Title: Pregnanediol-3-glucuronide

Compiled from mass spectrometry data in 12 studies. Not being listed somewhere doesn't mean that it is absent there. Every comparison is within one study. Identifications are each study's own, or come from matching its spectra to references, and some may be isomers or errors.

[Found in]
* blood plasma (Homo sapiens): 10 studies
* blood serum (Homo sapiens): 2 studies
* urine (Homo sapiens): 2 studies

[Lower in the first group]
* obese with neuropathy vs lean controls [blood plasma of obese adults vs blood plasma of lean adults without neuropathy]: 1.7× (n=43)